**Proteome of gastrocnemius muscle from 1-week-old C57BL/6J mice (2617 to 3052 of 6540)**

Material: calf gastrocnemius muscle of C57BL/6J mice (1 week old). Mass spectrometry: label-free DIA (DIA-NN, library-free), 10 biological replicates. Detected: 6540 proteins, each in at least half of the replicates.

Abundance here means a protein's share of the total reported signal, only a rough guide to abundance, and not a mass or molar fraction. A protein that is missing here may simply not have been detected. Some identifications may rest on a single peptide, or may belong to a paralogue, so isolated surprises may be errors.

| gene | amount (ppm) | seen in |
| --- | --- | --- |
| Esam | 20 | 10/10 |
| Itih4 | 20 | 10/10 |
| Cpne1 | 20 | 10/10 |
| Prkar1b | 20 | 9/10 |
| Cdk5rap3 | 20 | 10/10 |
| Dnajc10 | 20 | 8/10 |
| Agtr2 | 20 | 10/10 |
| Arfip1 | 20 | 10/10 |
| Srp72 | 20 | 10/10 |
| Chmp1b2 | 20 | 10/10 |
| Slain2 | 20 | 10/10 |
| Yipf5 | 20 | 8/10 |
| C1d | 20 | 6/10 |
| Mansc4 | 20 | 10/10 |
| Creg1 | 20 | 10/10 |
| Pitrm1 | 20 | 10/10 |
| Glul | 20 | 10/10 |
| Poglut3 | 20 | 10/10 |
| Aldh9a1 | 20 | 9/10 |
| Tomm40 | 20 | 10/10 |
| Otud6b | 20 | 10/10 |
| Ptbp3 | 20 | 7/10 |
| Stam | 20 | 10/10 |
| Gcdh | 19 | 9/10 |
| Ap3b1 | 19 | 9/10 |
| Pdcd11 | 19 | 9/10 |
| Tsg101 | 19 | 10/10 |
| Kcnh2 | 19 | 9/10 |
| Tjp1 | 19 | 10/10 |
| Cacnb3 | 19 | 5/10 |
| Wnk1 | 19 | 10/10 |
| Man2c1 | 19 | 9/10 |
| Ciapin1 | 19 | 10/10 |
| Rbbp9 | 19 | 8/10 |
| Siglec1 | 19 | 10/10 |
| Fam114a2 | 19 | 10/10 |
| Umps | 19 | 7/10 |
| Mri1 | 19 | 8/10 |
| Irf2bpl | 19 | 10/10 |
| Myo5c | 19 | 5/10 |
| Copz2 | 19 | 10/10 |
| Mrps7 | 19 | 10/10 |
| Tcof1 | 19 | 10/10 |
| Gbe1 | 19 | 10/10 |
| Plpp3 | 19 | 8/10 |
| Plin2 | 19 | 10/10 |
| Spart | 19 | 10/10 |
| Scamp2 | 19 | 10/10 |
| Strn | 19 | 10/10 |
| Siah1a/Siah1b | 19 | 6/10 |
| Tram1 | 19 | 8/10 |
| Map2k3 | 19 | 7/10 |
| Dhrs7 | 19 | 9/10 |
| Bpnt2 | 19 | 10/10 |
| Rab12 | 19 | 10/10 |
| Rbm25 | 19 | 10/10 |
| Suox | 19 | 10/10 |
| Mrps27 | 19 | 9/10 |
| Zbtb8os | 19 | 10/10 |
| Coq5 | 19 | 10/10 |
| Snrnp40 | 19 | 8/10 |
| Cdc42bpb | 19 | 10/10 |
| Cstf2t | 19 | 8/10 |
| Rab3a | 19 | 7/10 |
| F11r | 19 | 10/10 |
| Ndufaf2 | 19 | 10/10 |
| Arfgap1 | 19 | 10/10 |
| Crabp1 | 19 | 10/10 |
| Afm | 19 | 10/10 |
| Eno2 | 19 | 10/10 |
| Mccc1 | 19 | 10/10 |
| Nup93 | 19 | 10/10 |
| Sulf1 | 19 | 10/10 |
| Plaa | 19 | 10/10 |
| Retn | 19 | 10/10 |
| Jam3 | 19 | 10/10 |
| Rab11fip5 | 19 | 10/10 |
| Vamp5 | 19 | 10/10 |
| Polr2f | 19 | 6/10 |
| Pts | 19 | 10/10 |
| Ddx21 | 19 | 10/10 |
| Pex14 | 19 | 10/10 |
| Uaca | 19 | 10/10 |
| Tst | 19 | 10/10 |
| Mrpl47 | 19 | 9/10 |
| Cdh15 | 19 | 10/10 |
| Smu1 | 19 | 10/10 |
| Tmem33 | 19 | 10/10 |
| Cept1 | 19 | 7/10 |
| Praf2 | 19 | 10/10 |
| Slc37a4 | 19 | 8/10 |
| Chchd7 | 19 | 10/10 |
| Cplx2 | 19 | 10/10 |
| Dhrs4 | 19 | 10/10 |
| Cars1 | 19 | 10/10 |
| Xrcc3 | 19 | 9/10 |
| Atp2b3 | 19 | 10/10 |
| Col16a1 | 19 | 10/10 |
| Zpr1 | 19 | 10/10 |
| Adam10 | 19 | 9/10 |
| Cox7a2l | 19 | 10/10 |
| Ubxn7 | 19 | 10/10 |
| Cd68 | 19 | 8/10 |
| Rnpep | 19 | 9/10 |
| Cntnap5c | 19 | 7/10 |
| Cbr3 | 19 | 10/10 |
| Mrps23 | 19 | 10/10 |
| P3h3 | 19 | 10/10 |
| Fam177a1 | 18 | 10/10 |
| FAM120A | 18 | 10/10 |
| Rnf20 | 18 | 10/10 |
| Ssc5d | 18 | 10/10 |
| Hnrnph3 | 18 | 10/10 |
| Mta2 | 18 | 10/10 |
| Tax1bp3 | 18 | 10/10 |
| Coro1a | 18 | 10/10 |
| Ppp6c | 18 | 9/10 |
| Thyn1 | 18 | 10/10 |
| Epn1 | 18 | 10/10 |
| Thtpa | 18 | 10/10 |
| Timm10b | 18 | 10/10 |
| Clpp | 18 | 8/10 |
| Plxnb2 | 18 | 10/10 |
| Urod | 18 | 9/10 |
| Mrps9 | 18 | 10/10 |
| Grsf1 | 18 | 10/10 |
| Apoc3 | 18 | 10/10 |
| Nfic | 18 | 10/10 |
| H2-Q10 | 18 | 10/10 |
| Mecr | 18 | 9/10 |
| Hypk | 18 | 10/10 |
| Rab21 | 18 | 10/10 |
| Atxn2 | 18 | 10/10 |
| Slc25a13 | 18 | 9/10 |
| Bicd2 | 18 | 10/10 |
| Wipi1 | 18 | 9/10 |
| Snx18 | 18 | 10/10 |
| Arhgef2 | 18 | 10/10 |
| Ppp1r18 | 18 | 10/10 |
| Phkg1 | 18 | 8/10 |
| Pofut2 | 18 | 9/10 |
| Gmip | 18 | 6/10 |
| Ppox | 18 | 9/10 |
| Dnajb14 | 18 | 6/10 |
| Nufip2 | 18 | 10/10 |
| Cul2 | 18 | 10/10 |
| Cd82 | 18 | 10/10 |
| Ank1 | 18 | 10/10 |
| Cd151 | 18 | 10/10 |
| Necap1 | 18 | 10/10 |
| Sorbs3 | 18 | 10/10 |
| Cherp | 18 | 10/10 |
| Dffa | 18 | 10/10 |
| Srpra | 18 | 9/10 |
| Pxdn | 18 | 10/10 |
| Ppie | 18 | 10/10 |
| Ccar2 | 18 | 10/10 |
| Vsig10l | 18 | 9/10 |
| Isoc2a | 18 | 8/10 |
| Akap8 | 18 | 10/10 |
| Shisa4 | 18 | 10/10 |
| Kank2 | 18 | 10/10 |
| Ppp2r5c | 18 | 10/10 |
| Mcm4 | 18 | 9/10 |
| Sdr39u1 | 18 | 8/10 |
| Atpsckmt | 18 | 10/10 |
| Cfh | 18 | 10/10 |
| Cul3 | 18 | 10/10 |
| Rufy1 | 18 | 10/10 |
| Usp4 | 18 | 9/10 |
| Dctn6 | 18 | 10/10 |
| Tmed5 | 18 | 10/10 |
| Ptcd3 | 18 | 10/10 |
| Bpnt1 | 18 | 9/10 |
| Trip12 | 18 | 10/10 |
| Mrfap1 | 18 | 10/10 |
| Cps1 | 18 | 9/10 |
| Dnajc19 | 18 | 10/10 |
| Smarca4 | 18 | 10/10 |
| Slc12a1 | 18 | 6/10 |
| Cert1 | 18 | 10/10 |
| Tab2 | 18 | 10/10 |
| Brd3 | 18 | 10/10 |
| Fmo1 | 18 | 10/10 |
| Nhlrc3 | 18 | 10/10 |
| Fam98a | 18 | 9/10 |
| Nckap1 | 18 | 9/10 |
| Cebpzos | 18 | 10/10 |
| Eif2b5 | 18 | 10/10 |
| Dpysl4 | 18 | 8/10 |
| Phkb | 18 | 9/10 |
| Rdh14 | 18 | 8/10 |
| Pitpnb | 18 | 10/10 |
| Dnajc3 | 18 | 9/10 |
| Lyrm4 | 18 | 10/10 |
| Ppp1cc | 18 | 9/10 |
| Sf3b4 | 18 | 10/10 |
| G6pdx | 18 | 9/10 |
| Abhd11 | 18 | 10/10 |
| Mlf1 | 18 | 10/10 |
| Emc2 | 18 | 9/10 |
| Hbs1l | 18 | 10/10 |
| Csrp2 | 17 | 10/10 |
| Chmp2b | 17 | 10/10 |
| Nup155 | 17 | 9/10 |
| Stx6 | 17 | 10/10 |
| Fut11 | 17 | 10/10 |
| Nif3l1 | 17 | 7/10 |
| Ecscr | 17 | 9/10 |
| Mrps28 | 17 | 10/10 |
| Tmco1 | 17 | 7/10 |
| Ipo9 | 17 | 9/10 |
| Prcp | 17 | 10/10 |
| Csnk1a1 | 17 | 10/10 |
| Dnmt1 | 17 | 10/10 |
| Hexim1 | 17 | 9/10 |
| Tmod2 | 17 | 10/10 |
| Mbd3 | 17 | 10/10 |
| Dpp4 | 17 | 10/10 |
| Pam16 | 17 | 9/10 |
| Rilp | 17 | 10/10 |
| Retreg1 | 17 | 10/10 |
| Nup98 | 17 | 10/10 |
| Nxn | 17 | 10/10 |
| Srpk1 | 17 | 10/10 |
| Rbm20 | 17 | 10/10 |
| Mtres1 | 17 | 10/10 |
| Cnot3 | 17 | 10/10 |
| Steap4 | 17 | 8/10 |
| Zwint | 17 | 10/10 |
| Eps8l2 | 17 | 9/10 |
| Naa50 | 17 | 10/10 |
| Otud4 | 17 | 10/10 |
| Aldh1l2 | 17 | 10/10 |
| P3h4 | 17 | 10/10 |
| Psmg2 | 17 | 7/10 |
| Pf4 | 17 | 10/10 |
| Urm1 | 17 | 10/10 |
| Cdkn1b | 17 | 10/10 |
| Dnajb6 | 17 | 10/10 |
| Fech | 17 | 10/10 |
| Ghitm | 17 | 8/10 |
| Timm21 | 17 | 10/10 |
| Cul1 | 17 | 10/10 |
| Mrpl45 | 17 | 9/10 |
| Cep170 | 17 | 10/10 |
| Lztfl1 | 17 | 10/10 |
| Ckap5 | 17 | 10/10 |
| Asxl1 | 17 | 10/10 |
| Acss2 | 17 | 9/10 |
| Ucp3 | 17 | 9/10 |
| Arhgdib | 17 | 10/10 |
| Srp68 | 17 | 10/10 |
| Tmem14c | 17 | 6/10 |
| Arl8a | 17 | 6/10 |
| Ubtd2 | 17 | 10/10 |
| Me1 | 17 | 10/10 |
| Tmem9b | 17 | 9/10 |
| Abhd16a | 17 | 8/10 |
| Sar1a | 17 | 10/10 |
| Cask | 17 | 9/10 |
| Wbp2 | 17 | 10/10 |
| Dcps | 17 | 10/10 |
| Psmf1 | 17 | 10/10 |
| Bod1 | 17 | 10/10 |
| Wipf1 | 17 | 9/10 |
| Ssu72 | 17 | 10/10 |
| Lgals3 | 17 | 10/10 |
| Snapin | 17 | 10/10 |
| Ublcp1 | 17 | 10/10 |
| Aarsd1 | 17 | 10/10 |
| Ptgr1 | 17 | 8/10 |
| Q6PIU9 | 17 | 10/10 |
| Cox6a2 | 17 | 10/10 |
| Hdhd3 | 17 | 10/10 |
| Tmem126a | 17 | 10/10 |
| Prkaa2 | 17 | 10/10 |
| Nr3c1 | 17 | 10/10 |
| Eml2 | 17 | 9/10 |
| Npr2 | 17 | 10/10 |
| Cisd3 | 17 | 10/10 |
| Prc1 | 17 | 9/10 |
| Armcx3 | 17 | 10/10 |
| Parvb | 17 | 8/10 |
| Sirt2 | 17 | 10/10 |
| Mrps5 | 17 | 10/10 |
| Grwd1 | 17 | 10/10 |
| Plcl1 | 17 | 10/10 |
| Dohh | 17 | 10/10 |
| Eif2ak1 | 17 | 10/10 |
| Iws1 | 17 | 10/10 |
| Clic5 | 17 | 10/10 |
| Bak1 | 17 | 10/10 |
| Dnajc9 | 17 | 10/10 |
| Mccc2 | 17 | 10/10 |
| Npm3 | 17 | 10/10 |
| Poldip2 | 17 | 10/10 |
| Nrf1 | 17 | 10/10 |
| Sf3a2 | 17 | 10/10 |
| Agk | 17 | 10/10 |
| Mff | 17 | 10/10 |
| Lmf2 | 17 | 8/10 |
| Lcmt1 | 17 | 10/10 |
| Ppp1r14a | 17 | 9/10 |
| Coq3 | 17 | 10/10 |
| Nup210 | 17 | 9/10 |
| Hexa | 17 | 10/10 |
| Arhgef12 | 17 | 10/10 |
| Mtch1 | 17 | 9/10 |
| Ddx46 | 17 | 10/10 |
| Nsun2 | 17 | 10/10 |
| Fhl2 | 17 | 10/10 |
| Pfkl | 17 | 10/10 |
| Eif4g3 | 17 | 10/10 |
| Ppp6r2 | 17 | 10/10 |
| Mrpl46 | 17 | 10/10 |
| Mrpl55 | 17 | 10/10 |
| Hspa2 | 16 | 10/10 |
| Ighv1-81 | 16 | 10/10 |
| Prkcd | 16 | 8/10 |
| Baz1b | 16 | 10/10 |
| Psmg1 | 16 | 8/10 |
| Agrn | 16 | 10/10 |
| Elp3 | 16 | 9/10 |
| Col4a3 | 16 | 5/10 |
| Ppp3cb | 16 | 9/10 |
| Tnip1 | 16 | 10/10 |
| Xrn2 | 16 | 10/10 |
| Cdc16 | 16 | 9/10 |
| Borcs7 | 16 | 9/10 |
| Plscr3 | 16 | 10/10 |
| Rbm10 | 16 | 10/10 |
| Golgb1 | 16 | 10/10 |
| Ablim2 | 16 | 10/10 |
| Fuom | 16 | 10/10 |
| Pdp1 | 16 | 10/10 |
| Hspbp1 | 16 | 10/10 |
| Ephb3 | 16 | 7/10 |
| Snx27 | 16 | 10/10 |
| Slc7a5 | 16 | 7/10 |
| Uap1l1 | 16 | 9/10 |
| Acp5 | 16 | 8/10 |
| Snap29 | 16 | 10/10 |
| Ca14 | 16 | 10/10 |
| Stat3 | 16 | 10/10 |
| Fhod1 | 16 | 9/10 |
| Rhot1 | 16 | 9/10 |
| Ppat | 16 | 9/10 |
| Emc4 | 16 | 10/10 |
| Q8C3W1 | 16 | 10/10 |
| Ankfy1 | 16 | 9/10 |
| Ptgds | 16 | 6/10 |
| Sparcl1 | 16 | 10/10 |
| Oxa1l | 16 | 9/10 |
| Tcp11l2 | 16 | 10/10 |
| Insr | 16 | 10/10 |
| Wasl | 16 | 10/10 |
| Golga3 | 16 | 10/10 |
| Mrpl23 | 16 | 10/10 |
| Git1 | 16 | 10/10 |
| Abhd14b | 16 | 10/10 |
| Emc8 | 16 | 10/10 |
| Mcm6 | 16 | 10/10 |
| Cdnf | 16 | 10/10 |
| Ushbp1 | 16 | 10/10 |
| Raver1 | 16 | 10/10 |
| Dut | 16 | 10/10 |
| Niban2 | 16 | 10/10 |
| Rab37 | 16 | 6/10 |
| Nudt16 | 16 | 10/10 |
| Tprkb | 16 | 10/10 |
| Rrm1 | 16 | 8/10 |
| Tiprl | 16 | 10/10 |
| Dcaf7 | 16 | 8/10 |
| Nfyc | 16 | 10/10 |
| Gosr2 | 16 | 10/10 |
| Sod3 | 16 | 10/10 |
| Sec24c | 16 | 9/10 |
| Pum1 | 16 | 10/10 |
| Smchd1 | 16 | 9/10 |
| Itsn1 | 16 | 10/10 |
| Gbf1 | 16 | 10/10 |
| Eif4ebp1 | 16 | 10/10 |
| Igfbp4 | 16 | 8/10 |
| Stxbp2 | 16 | 10/10 |
| Dclk1 | 16 | 10/10 |
| Ythdf3 | 16 | 10/10 |
| Dnajb1 | 16 | 10/10 |
| Ablim1 | 16 | 10/10 |
| BC034090 | 16 | 10/10 |
| Mrto4 | 16 | 8/10 |
| Pex5 | 16 | 10/10 |
| Hnrnpll | 16 | 10/10 |
| Gnpda1 | 16 | 7/10 |
| Mapre2 | 16 | 10/10 |
| Galk2 | 16 | 8/10 |
| Golim4 | 16 | 10/10 |
| Fndc1 | 15 | 10/10 |
| Sart3 | 15 | 10/10 |
| Naa25 | 15 | 10/10 |
| Plekho2 | 15 | 10/10 |
| Prpf31 | 15 | 10/10 |
| Kras | 15 | 6/10 |
| Cadm3 | 15 | 10/10 |
| Scaf8 | 15 | 10/10 |
| Zc2hc1c | 15 | 8/10 |
| Swap70 | 15 | 10/10 |
| Dnajc2 | 15 | 10/10 |
| Prpf6 | 15 | 9/10 |
| Pip4k2b | 15 | 10/10 |
| Exoc7 | 15 | 10/10 |
| Guk1 | 15 | 10/10 |
| Pdpn | 15 | 6/10 |
| Fzd7 | 15 | 10/10 |
| Cct6b | 15 | 8/10 |
| Commd2 | 15 | 10/10 |
| Cpsf7 | 15 | 9/10 |
| Mrpl21 | 15 | 9/10 |
| Cdc42ep1 | 15 | 9/10 |
| Arhgap17 | 15 | 10/10 |
| Ppp2r5a | 15 | 10/10 |
| Tra2a | 15 | 10/10 |
| Ccdc9 | 15 | 10/10 |
| Hcls1 | 15 | 9/10 |
| Fndc3b | 15 | 10/10 |
| Fam50a | 15 | 7/10 |
| Carm1 | 15 | 9/10 |
| Frem1 | 15 | 7/10 |
| Cpq | 15 | 10/10 |
| Golga5 | 15 | 10/10 |
| Gtf2f2 | 15 | 10/10 |
| Pcdh1 | 15 | 10/10 |
| Alkbh3 | 15 | 10/10 |
| Lipe | 15 | 10/10 |
| Xrcc5 | 15 | 9/10 |
| Dhfr | 15 | 10/10 |